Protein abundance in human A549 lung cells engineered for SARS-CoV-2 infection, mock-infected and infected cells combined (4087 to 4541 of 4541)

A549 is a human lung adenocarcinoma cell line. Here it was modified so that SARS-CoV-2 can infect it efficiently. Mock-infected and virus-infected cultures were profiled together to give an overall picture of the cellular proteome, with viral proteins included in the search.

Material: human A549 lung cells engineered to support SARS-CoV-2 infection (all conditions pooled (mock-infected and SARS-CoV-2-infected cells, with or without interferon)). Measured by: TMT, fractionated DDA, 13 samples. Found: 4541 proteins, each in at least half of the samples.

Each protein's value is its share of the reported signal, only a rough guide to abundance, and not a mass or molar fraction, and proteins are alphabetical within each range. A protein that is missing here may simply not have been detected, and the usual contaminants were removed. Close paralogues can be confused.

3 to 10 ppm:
- AARS2 (Alanine--tRNA ligase, mitochondrial)
- ABCB7 (Iron-sulfur clusters transporter ABCB7, mitochondrial)
- ACOT8 (Acyl-coenzyme A thioesterase 8)
- ACSL1 (Long-chain-fatty-acid--CoA ligase 1)
- ACTR1B (Beta-centractin)
- ADD2 (Beta-adducin)
- AFF4 (AF4/FMR2 family member 4)
- AKAP10 (A-kinase anchor protein 10, mitochondrial)
- ANKS1A (Ankyrin repeat and SAM domain-containing protein 1A)
- ANKS3 (Ankyrin repeat and SAM domain-containing protein 3)
- ANKZF1 (tRNA endonuclease ANKZF1)
- AP1G2 (AP-1 complex subunit gamma-like 2)
- AP1S1 (AP-1 complex subunit sigma-1A)
- AP2S1 (AP-2 complex subunit sigma)
- APPL1 (DCC-interacting protein 13-alpha)
- ARAP1 (Arf-GAP with Rho-GAP domain, ANK repeat and PH domain-containing protein 1)
- ARHGEF12 (Rho guanine nucleotide exchange factor 12)
- ARHGEF40 (Rho guanine nucleotide exchange factor 40)
- ARID2 (AT-rich interactive domain-containing protein 2)
- ARRB2 (Beta-arrestin-2)
- ASAH1 (Acid ceramidase)
- ASCC1 (Activating signal cointegrator 1 complex subunit 1)
- ASH2L (Set1/Ash2 histone methyltransferase complex subunit ASH2)
- ATAD2 (ATPase family AAA domain-containing protein 2)
- ATF7/ATF2 (Cyclic AMP-dependent transcription factor ATF-7)
- AXL (Tyrosine-protein kinase receptor UFO)
- B4GALT4 (Beta-1,4-galactosyltransferase 4)
- BABAM1 (BRISC and BRCA1-A complex member 1)
- BAZ2A (Bromodomain adjacent to zinc finger domain protein 2A)
- BET1 (BET1 homolog)
- BLM (RecQ-like DNA helicase BLM)
- BLOC1S5 (Biogenesis of lysosome-related organelles complex 1 subunit 5)
- BOLA3 (BolA-like protein 3)
- BORCS6 (BLOC-1-related complex subunit 6)
- BPGM (Bisphosphoglycerate mutase)
- BRCC3 (Lys-63-specific deubiquitinase BRCC36)
- BRD1 (Bromodomain-containing protein 1)
- BUD23 (18S rRNA (guanine-N(7))-methyltransferase)
- C2CD5 (C2 domain-containing protein 5)
- C7orf25 (UPF0415 protein C7orf25)
- CAAP1 (Caspase activity and apoptosis inhibitor 1)
- CALCOCO2 (Calcium-binding and coiled-coil domain-containing protein 2)
- CAMK1D (Calcium/calmodulin-dependent protein kinase type 1D)
- CARD19 (Caspase recruitment domain-containing protein 19)
- CASP8AP2 (CASP8-associated protein 2)
- CBS (Cystathionine beta-synthase)
- CCDC32 (Coiled-coil domain-containing protein 32)
- CCDC59 (Thyroid transcription factor 1-associated protein 26)
- CCDC85C (Coiled-coil domain-containing protein 85C)
- CCDC9B (Coiled-coil domain-containing protein 9B)
- CD276 (CD276 antigen)
- CD99 (CD99 antigen)
- CDC123 (Translation initiation factor eIF2 assembly protein)
- CDC37L1 (Hsp90 co-chaperone Cdc37-like 1)
- CDK4 (Cyclin-dependent kinase 4)
- CDK5RAP1 (Mitochondrial tRNA methylthiotransferase CDK5RAP1)
- CDKN2C (Cyclin-dependent kinase 4 inhibitor C)
- CEP41 (Centrosomal protein of 41 kDa)
- CHM (Rab proteins geranylgeranyltransferase component A 1)
- CHTF8 (Chromosome transmission fidelity protein 8 homolog)
- CIC (Protein capicua homolog)
- CKS2 (Cyclin-dependent kinases regulatory subunit 2)
- CLCN7 (H(+)/Cl(-) exchange transporter 7)
- CLSPN (Claspin)
- CMIP (C-Maf-inducing protein)
- COL7A1 (Collagen alpha-1(VII) chain)
- COMMD4 (COMM domain-containing protein 4)
- COQ6 (Ubiquinone biosynthesis monooxygenase COQ6, mitochondrial)
- COX7B (Cytochrome c oxidase subunit 7B, mitochondrial)
- CRABP1 (Cellular retinoic acid-binding protein 1)
- CRYZL1 (Quinone oxidoreductase-like protein 1)
- CUL7 (Cullin-7)
- CUSTOS (Protein CUSTOS)
- CXXC1 (CXXC-type zinc finger protein 1)
- CYP24A1 (1,25-dihydroxyvitamin D(3) 24-hydroxylase, mitochondrial)
- D2HGDH (D-2-hydroxyglutarate dehydrogenase, mitochondrial)
- DCXR (L-xylulose reductase)
- DDHD2 (Triacylglycerol hydrolase DDHD2)
- DDX49 (Probable ATP-dependent RNA helicase DDX49)
- DECR2 (Peroxisomal 2,4-dienoyl-CoA reductase [(3E)-enoyl-CoA-producing])
- DENND10/DENND10P1 (DENN domain-containing protein 10)
- DERL1 (Derlin-1)
- DHRSX (Polyprenol dehydrogenase)
- DHTKD1 (2-oxoadipate dehydrogenase complex component E1)
- DKK2/DKK1 (Dickkopf-related protein 2)
- DLGAP5 (Disks large-associated protein 5)
- DMAC2 (Distal membrane-arm assembly complex protein 2)
- DMAP1 (DNA methyltransferase 1-associated protein 1)
- DMXL2 (DmX-like protein 2)
- DNAJC13 (DnaJ homolog subfamily C member 13)
- DPY19L1 (Protein C-mannosyl-transferase DPY19L1)
- DSN1 (Kinetochore-associated protein DSN1 homolog)
- DTNBP1 (Dysbindin)
- DTWD2 (tRNA-uridine aminocarboxypropyltransferase 2)
- ECSIT (Evolutionarily conserved signaling intermediate in Toll pathway, mitochondrial)
- EEPD1 (Endonuclease/exonuclease/phosphatase family domain-containing protein 1)
- EIF4EBP1 (Eukaryotic translation initiation factor 4E-binding protein 1)
- EIF4ENIF1 (Eukaryotic translation initiation factor 4E transporter)
- ELOA (Elongin-A)
- ELP4 (Elongator complex protein 4)
- EPN2 (Epsin-2)
- ERGIC2 (Endoplasmic reticulum-Golgi intermediate compartment protein 2)
- ERICH1 (Glutamate-rich protein 1)
- EXOC2 (Exocyst complex component 2)
- FA2H (Fatty acid 2-hydroxylase)
- FAM111B (Serine protease FAM111B)
- FAM83D (Protein FAM83D)
- FAM83G (Protein FAM83G)
- FBXL18 (F-box/LRR-repeat protein 18)
- FEM1B (Protein fem-1 homolog B)
- FN3K (Fructosamine-3-kinase)
- FNBP1 (Formin-binding protein 1)
- FOCAD (Focadhesin)
- FOSB (Protein FosB)
- FOXG1 (Forkhead box protein G1)
- FTSJ1 (tRNA (cytidine(32)/guanosine(34)-2'-O)-methyltransferase)
- GALT (Galactose-1-phosphate uridylyltransferase)
- GCA (Grancalcin)
- GDPGP1 (GDP-D-glucose phosphorylase 1)
- GEMIN7 (Gem-associated protein 7)
- GET4 (Golgi to ER traffic protein 4 homolog)
- GFER (FAD-linked sulfhydryl oxidase ALR)
- GGACT (Gamma-glutamylaminecyclotransferase)
- GGNBP2 (Gametogenetin-binding protein 2)
- GLMN (Glomulin)
- GLT8D1 (Glycosyltransferase 8 domain-containing protein 1)
- GMEB2/GMEB1 (Glucocorticoid modulatory element-binding protein 2)
- GPALPP1 (GPALPP motifs-containing protein 1)
- GPR107 (Protein GPR107)
- GRK2 (Beta-adrenergic receptor kinase 1)
- GSDMD (Gasdermin-D)
- GSTM3/GSTM5/GSTM2 (Glutathione S-transferase Mu 3)
- GTF2H2C/GTF2H2 (General transcription factor IIH subunit 2-like protein)
- GZF1 (GDNF-inducible zinc finger protein 1)
- HAUS5 (HAUS augmin-like complex subunit 5)
- HAUS7 (HAUS augmin-like complex subunit 7)
- HDGFL3 (Hepatoma-derived growth factor-related protein 3)
- HERC1 (Probable E3 ubiquitin-protein ligase HERC1)
- HIF1AN (Hypoxia-inducible factor 1-alpha inhibitor)
- HIRIP3 (HIRA-interacting protein 3)
- HMMR (Hyaluronan mediated motility receptor)
- HOOK2 (Protein Hook homolog 2)
- HPS6 (BLOC-2 complex member HPS6)
- HTRA1 (Serine protease HTRA1)
- IBA57 (Iron-sulfur cluster assembly factor IBA57, mitochondrial)
- IFI16/PYHIN1 (Gamma-interferon-inducible protein 16)
- IFT81 (Intraflagellar transport protein 81 homolog)
- INIP (SOSS complex subunit C)
- INTS1 (Integrator complex subunit 1)
- INTS10 (Integrator complex subunit 10)
- INTS12 (Integrator complex subunit 12)
- IQSEC1 (IQ motif and SEC7 domain-containing protein 1)
- IRS2 (Insulin receptor substrate 2)
- ISG20L2 (Interferon-stimulated 20 kDa exonuclease-like 2)
- KAT8 (Histone acetyltransferase KAT8)
- KATNA1/KATNAL1 (Katanin p60 ATPase-containing subunit A1)
- KCMF1 (E3 ubiquitin-protein ligase KCMF1)
- KIAA1191 (Putative monooxygenase p33MONOX)
- KIF15 (Kinesin-like protein KIF15)
- KIF1B (Kinesin-like protein KIF1B)
- KIF20A (Kinesin-like protein KIF20A)
- KIF22 (Kinesin-like protein KIF22)
- KIF3C (Kinesin-like protein KIF3C)
- KIN (DNA/RNA-binding protein KIN17)
- KPNA1 (Importin subunit alpha-5)
- KPNA3 (Importin subunit alpha-4)
- LAD1 (Ladinin-1)
- LENG1 (Leukocyte receptor cluster member 1)
- LENG8 (Leukocyte receptor cluster member 8)
- LGALSL (Galectin-related protein)
- LIMD1 (LIM domain-containing protein 1)
- LIN28A (Protein lin-28 homolog A)
- LMF2 (Lipase maturation factor 2)
- LRRC14 (Leucine-rich repeat-containing protein 14)
- LRRC41 (Leucine-rich repeat-containing protein 41)
- MAD2L1 (Mitotic spindle assembly checkpoint protein MAD2A)
- MALSU1 (Mitochondrial assembly of ribosomal large subunit protein 1)
- MAN1B1 (Endoplasmic reticulum mannosyl-oligosaccharide 1,2-alpha-mannosidase)
- MAN2A1 (Alpha-mannosidase 2)
- MAN2B1 (Lysosomal alpha-mannosidase)
- MAN2C1 (Alpha-mannosidase 2C1)
- MAP3K2 (Mitogen-activated protein kinase kinase kinase 2)
- MAP4K5 (Mitogen-activated protein kinase kinase kinase kinase 5)
- MAP7D3 (MAP7 domain-containing protein 3)
- MAPK14 (Mitogen-activated protein kinase 14)
- MAPK9 (Mitogen-activated protein kinase 9)
- MBP (Myelin basic protein)
- MDN1 (Midasin)
- MED22 (Mediator of RNA polymerase II transcription subunit 22)
- MED24 (Mediator of RNA polymerase II transcription subunit 24)
- MEF2D (Myocyte-specific enhancer factor 2D)
- MIER1 (Mesoderm induction early response protein 1)
- MORF4L2 (Mortality factor 4-like protein 2)
- MPDU1 (Mannose-P-dolichol utilization defect 1 protein)
- MPDZ (Multiple PDZ domain protein)
- MRC2 (C-type mannose receptor 2)
- MRPL48 (Large ribosomal subunit protein mL48)
- MTCL2 (Microtubule cross-linking factor 2)
- MTF2 (Metal-response element-binding transcription factor 2)
- MYCBP2 (E3 ubiquitin-protein ligase MYCBP2)
- MYD88 (Myeloid differentiation primary response protein MyD88)
- MYO5C (Unconventional myosin-Vc)
- MYO9A (Unconventional myosin-IXa)
- MYO9B (Unconventional myosin-IXb)
- NAA38 (N-alpha-acetyltransferase 38, NatC auxiliary subunit)
- NCBP2AS2 (Protein NCBP2AS2)
- NCDN (Neurochondrin)
- NCKIPSD (NCK-interacting protein with SH3 domain)
- NEDD4L (E3 ubiquitin-protein ligase NEDD4-like)
- NF1 (Neurofibromin)
- NFAT5 (Nuclear factor of activated T-cells 5)
- NFATC2IP (NFATC2-interacting protein)
- NFKBIB (NF-kappa-B inhibitor beta)
- NFXL1 (NF-X1-type zinc finger protein NFXL1)
- NMT2 (Glycylpeptide N-tetradecanoyltransferase 2)
- NOM1 (Nucleolar MIF4G domain-containing protein 1)
- NR0B1 (Nuclear receptor subfamily 0 group B member 1)
- NR2C2AP (Nuclear receptor 2C2-associated protein)
- NTHL1 (Endonuclease III-like protein 1)
- OSBPL11 (Oxysterol-binding protein-related protein 11)
- OSBPL3 (Oxysterol-binding protein-related protein 3)
- OTUD4 (OTU domain-containing protein 4)
- PARD6B/PARD6A/PARD6G (Partitioning defective 6 homolog beta)
- PCNT (Pericentrin)
- PDCL (Phosducin-like protein)
- PDP1 ([Pyruvate dehydrogenase [acetyl-transferring]]-phosphatase 1, mitochondrial)
- PDZK1 (Na(+)/H(+) exchange regulatory cofactor NHE-RF3)
- PGM2L1 (Glucose 1,6-bisphosphate synthase)
- PHACTR4 (Phosphatase and actin regulator 4)
- PHKA1 (Phosphorylase b kinase regulatory subunit alpha, skeletal muscle isoform)
- PHKB (Phosphorylase b kinase regulatory subunit beta)
- PHLDA1 (Pleckstrin homology-like domain family A member 1)
- PHLDB2 (Pleckstrin homology-like domain family B member 2)
- PI4KB (Phosphatidylinositol 4-kinase beta)
- PIK3R2 (Phosphatidylinositol 3-kinase regulatory subunit beta)
- PINX1 (PIN2/TERF1-interacting telomerase inhibitor 1)
- PITPNM1 (Membrane-associated phosphatidylinositol transfer protein 1)
- PLAU (Urokinase-type plasminogen activator)
- PLBD2 (Putative phospholipase B-like 2)
- POLR2M (DNA-directed RNA polymerase II subunit GRINL1A, isoforms 4/5)
- POP7 (Ribonuclease P protein subunit p20)
- PPFIBP2 (Liprin-beta-2)
- PPIP5K2 (Inositol hexakisphosphate and diphosphoinositol-pentakisphosphate kinase 2)
- PPP1R9A (Neurabin-1)
- PRKAG1 (5'-AMP-activated protein kinase subunit gamma-1)
- PRKCI (Protein kinase C iota type)
- PRKD2 (Serine/threonine-protein kinase D2)
- PRNP (Major prion protein)
- PRR12 (Proline-rich protein 12)
- PSD3 (PH and SEC7 domain-containing protein 3)
- PTDSS1 (Phosphatidylserine synthase 1)
- PTGES (Prostaglandin E synthase)
- PTGFRN (Prostaglandin F2 receptor negative regulator)
- R3HDM1 (R3H domain-containing protein 1)
- RAB4A (Ras-related protein Rab-4A)
- RANGRF (Ran guanine nucleotide release factor)
- RASAL2 (Ras GTPase-activating protein nGAP)
- RASSF10 (Ras association domain-containing protein 10)
- RBFOX1/RBFOX2 (RNA binding protein fox-1 homolog 1)
- RBM6 (RNA-binding protein 6)
- RBMXL1 (RNA binding motif protein, X-linked-like-1)
- RC3H1 (Roquin-1)
- RCCD1 (RCC1 domain-containing protein 1)
- REEP4 (Receptor expression-enhancing protein 4)
- RETREG3 (Reticulophagy regulator 3)
- RFFL (E3 ubiquitin-protein ligase rififylin)
- RHOT1 (Mitochondrial Rho GTPase 1)
- RIPK2 (Receptor-interacting serine/threonine-protein kinase 2)
- RNASEH2B (Ribonuclease H2 subunit B)
- RNF10 (E3 ubiquitin-protein ligase RNF10)
- RPRD1A (Regulation of nuclear pre-mRNA domain-containing protein 1A)
- RPTOR (Regulatory-associated protein of mTOR)
- RPUSD2 (Pseudouridylate synthase RPUSD2)
- RRAGC/RRAGD (Ras-related GTP-binding protein C)
- RSBN1L/RSBN1 (Lysine-specific demethylase RSBN1L)
- RTN3 (Reticulon-3)
- RWDD4 (RWD domain-containing protein 4)
- SAP130 (Histone deacetylase complex subunit SAP130)
- SAP30 (Histone deacetylase complex subunit SAP30)
- SCAF4 (SR-related and CTD-associated factor 4)
- SCO2 (Protein SCO2 homolog, mitochondrial)
- SHANK2 (SH3 and multiple ankyrin repeat domains protein 2)
- SHARPIN (Sharpin)
- SHCBP1 (SHC SH2 domain-binding protein 1)
- SHOC2 (Leucine-rich repeat protein SHOC-2)
- SKIC3 (Superkiller complex protein 3)
- SLBP (Histone RNA hairpin-binding protein)
- SLC16A1 (Monocarboxylate transporter 1)
- SLC25A22 (Mitochondrial glutamate carrier 1)
- SLC38A10 (Solute carrier family 38 member 10)
- SLC39A14 (Metal cation symporter ZIP14)
- SLC44A1 (Choline transporter-like protein 1)
- SLC9A7 (Sodium/hydrogen exchanger 7)
- SMAD2 (Mothers against decapentaplegic homolog 2)
- SMYD2 (N-lysine methyltransferase SMYD2)
- SNRPB (Small nuclear ribonucleoprotein-associated proteins B and B')
- SP1 (Transcription factor Sp1)
- SP3 (Transcription factor Sp3)
- SPC24 (Kinetochore protein Spc24)
- SPOUT1 (28S rRNA (uridine-N(3))-methyltransferase)
- SQLE (Squalene monooxygenase)
- STIM2 (Stromal interaction molecule 2)
- STRA6 (Receptor for retinol uptake STRA6)
- STRN3 (Striatin-3)
- STX6 (Syntaxin-6)
- STXBP1 (Syntaxin-binding protein 1)
- SULT2B1 (Sulfotransferase 2B1)
- TASOR (Protein TASOR)
- TCEAL3/TCEAL6/TCEAL5 (Transcription elongation factor A protein-like 3)
- TCF12 (Transcription factor 12)
- TCIRG1 (V-type proton ATPase 116 kDa subunit a 3)
- TFB1M (Dimethyladenosine transferase 1, mitochondrial)
- THBD (Thrombomodulin)
- THTPA (Thiamine-triphosphatase)
- TIMM10 (Mitochondrial import inner membrane translocase subunit Tim10)
- TIMM10B (Mitochondrial import inner membrane translocase subunit Tim10 B)
- TMED3 (Transmembrane emp24 domain-containing protein 3)
- TMEM256 (Transmembrane protein 256)
- TMPRSS2 (Transmembrane protease serine 2)
- TOM1L1 (TOM1-like protein 1)
- TOX4 (TOX high mobility group box family member 4)
- TP53I11 (Tumor protein p53-inducible protein 11)
- TRAPPC1 (Trafficking protein particle complex subunit 1)
- TRAPPC8 (Trafficking protein particle complex subunit 8)
- TRIM5 (Tripartite motif-containing protein 5)
- TRIML2 (Probable E3 ubiquitin-protein ligase TRIML2)
- TRMT1 (tRNA (guanine(26)-N(2))-dimethyltransferase)
- TRPT1 (tRNA 2'-phosphotransferase 1)
- TSPYL1 (Testis-specific Y-encoded-like protein 1)
- TTC5 (Tetratricopeptide repeat protein 5)
- TTF2 (Transcription termination factor 2)
- TTI2 (TELO2-interacting protein 2)
- TTPAL (Alpha-tocopherol transfer protein-like)
- TUBGCP2 (Gamma-tubulin complex component 2)
- TXNDC15 (Thioredoxin domain-containing protein 15)
- TXNRD2 (Thioredoxin reductase 2, mitochondrial)
- UAP1L1 (UDP-N-acetylhexosamine pyrophosphorylase-like protein 1)
- UBA52 (Ubiquitin-ribosomal protein eL40 fusion protein)
- UBE2J1 (Ubiquitin-conjugating enzyme E2 J1)
- UBN1 (Ubinuclein-1)
- UBP1 (Upstream-binding protein 1)
- UBR2 (E3 ubiquitin-protein ligase UBR2)
- UIMC1 (BRCA1-A complex subunit RAP80)
- ULK1 (Serine/threonine-protein kinase ULK1)
- UNC93B1 (Protein unc-93 homolog B1)
- UQCC6 (Ubiquinol-cytochrome c reductase complex assembly factor 6)
- USP11 (Ubiquitin carboxyl-terminal hydrolase 11)
- USP16 (Ubiquitin carboxyl-terminal hydrolase 16)
- USP33 (Ubiquitin carboxyl-terminal hydrolase 33)
- UTP23 (rRNA-processing protein UTP23 homolog)
- UTP6 (U3 small nucleolar RNA-associated protein 6 homolog)
- VANGL1 (Vang-like protein 1)
- VEZF1 (Vascular endothelial zinc finger 1)
- WDR37 (WD repeat-containing protein 37)
- WDR6 (tRNA (34-2'-O)-methyltransferase regulator WDR6)
- WDR75 (WD repeat-containing protein 75)
- WRNIP1 (ATPase WRNIP1)
- YJU2 (Splicing factor YJU2)
- YPEL5 (Protein yippee-like 5)
- ZBED1 (E3 SUMO-protein ligase ZBED1)
- ZC3H8 (Zinc finger CCCH domain-containing protein 8)
- ZCCHC7 (Zinc finger CCHC domain-containing protein 7)
- ZFP91 (E3 ubiquitin-protein ligase ZFP91)
- ZFY (Zinc finger Y-chromosomal protein)
- ZNF346 (Zinc finger protein 346)
- ZNF444 (Zinc finger protein 444)
- ZNF460/ZNF805/ZNF264 (Zinc finger protein 460)
- ZNF573/ZNF322/ZNF791/… (Zinc finger protein 573)
- ZNF593 (Zinc finger protein 593)
- ZNF609 (Zinc finger protein 609)
- ZNF664 (Zinc finger protein 664)
- ZNF668 (Zinc finger protein 668)
- ZNF765/ZNF28/ZNF468/… (Zinc finger protein 765)
- ZNHIT3 (Zinc finger HIT domain-containing protein 3)
- ZSCAN2 (Zinc finger and SCAN domain-containing protein 2)
- ZZEF1 (Zinc finger ZZ-type and EF-hand domain-containing protein 1)

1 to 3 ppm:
- ABHD16A (Phosphatidylserine lipase ABHD16A)
- AMFR (E3 ubiquitin-protein ligase AMFR)
- ARHGAP11A/ARHGAP11B (Rho GTPase-activating protein 11A)
- ASRGL1 (Isoaspartyl peptidase/L-asparaginase)
- C3orf38 (Uncharacterized protein C3orf38)
- C8orf82 (UPF0598 protein C8orf82)
- CAMLG (Guided entry of tail-anchored proteins factor CAMLG)
- CASP6 (Caspase-6)
- CDCA2 (Cell division cycle-associated protein 2)
- CHTF18 (Chromosome transmission fidelity protein 18 homolog)
- CMBL (Carboxymethylenebutenolidase homolog)
- CNNM4 (Metal transporter CNNM4)
- COBL (Protein cordon-bleu)
- CRLF3 (Cytokine receptor-like factor 3)
- CTU1 (Cytoplasmic tRNA 2-thiolation protein 1)
- CTU2 (Cytoplasmic tRNA 2-thiolation protein 2)
- DLG5 (Disks large homolog 5)
- DTX2 (Probable E3 ubiquitin-protein ligase DTX2)
- ERCC4 (DNA repair endonuclease XPF)
- FBXO30 (F-box only protein 30)
- FGFBP1 (Fibroblast growth factor-binding protein 1)
- GALNT10 (Polypeptide N-acetylgalactosaminyltransferase 10)
- GATM (Glycine amidinotransferase, mitochondrial)
- GRN (Progranulin)
- HSCB (Iron-sulfur cluster co-chaperone protein HscB)
- INPP5F (Phosphatidylinositide phosphatase SAC2)
- KATNB1 (Katanin p80 WD40 repeat-containing subunit B1)
- LIN9 (Protein lin-9 homolog)
- MASTL (Serine/threonine-protein kinase greatwall)
- MCEE (Methylmalonyl-CoA epimerase, mitochondrial)
- MGAT1 (Alpha-1,3-mannosyl-glycoprotein 2-beta-N-acetylglucosaminyltransferase)
- MKLN1 (Muskelin)
- MNT (Max-binding protein MNT)
- MTERF3 (Transcription termination factor 3, mitochondrial)
- MXRA7 (Matrix-remodeling-associated protein 7)
- NAA30 (N-alpha-acetyltransferase 30)
- NRF1 (Nuclear respiratory factor 1)
- NSMCE4A (Non-structural maintenance of chromosomes element 4 homolog A)
- NTN4 (Netrin-4)
- NUSAP1 (Nucleolar and spindle-associated protein 1)
- PARP2 (Poly [ADP-ribose] polymerase 2)
- PDZD2 (PDZ domain-containing protein 2)
- PKP4 (Plakophilin-4)
- POLR3C (DNA-directed RNA polymerase III subunit RPC3)
- PPWD1 (Peptidylprolyl isomerase domain and WD repeat-containing protein 1)
- PRIM1 (DNA primase small subunit)
- PRPF18 (Pre-mRNA-splicing factor 18)
- PSEN1 (Presenilin-1)
- RCHY1 (RING finger and CHY zinc finger domain-containing protein 1)
- RICTOR (Rapamycin-insensitive companion of mTOR)
- RPAP1 (RNA polymerase II-associated protein 1)
- SCML2 (Sex comb on midleg-like protein 2)
- SDAD1 (Protein SDA1 homolog)
- SLC39A7 (Zinc transporter SLC39A7)
- SOX4 (Transcription factor SOX-4)
- SPAG1 (Sperm-associated antigen 1)
- SPNS1 (Protein spinster homolog 1)
- TBC1D2 (TBC1 domain family member 2A)
- TBC1D23 (TBC1 domain family member 23)
- TIPIN (TIMELESS-interacting protein)
- TLCD1 (TLC domain-containing protein 1)
- TOP3A (DNA topoisomerase 3-alpha)
- TUBGCP6 (Gamma-tubulin complex component 6)
- UBXN2B (UBX domain-containing protein 2B)
- UXT (Protein UXT)
- VPS36 (Vacuolar protein-sorting-associated protein 36)
- WDFY1 (WD repeat and FYVE domain-containing protein 1)
- WDR47 (WD repeat-containing protein 47)
- XPC (DNA repair protein complementing XP-C cells)
- YIPF6 (Protein YIPF6)
- ZBTB11 (Zinc finger and BTB domain-containing protein 11)
- ZMYND11 (Zinc finger MYND domain-containing protein 11)
- ZNF691 (Zinc finger protein 691)

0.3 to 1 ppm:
- FMC1 (Protein FMC1 homolog)
- GSDME (Gasdermin-E)
- KLHDC4 (Kelch domain-containing protein 4)
- RPUSD4 (Pseudouridylate synthase RPUSD4, mitochondrial)
- SNAPC4 (snRNA-activating protein complex subunit 4)

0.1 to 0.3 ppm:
- SKA1 (SKA complex subunit 1)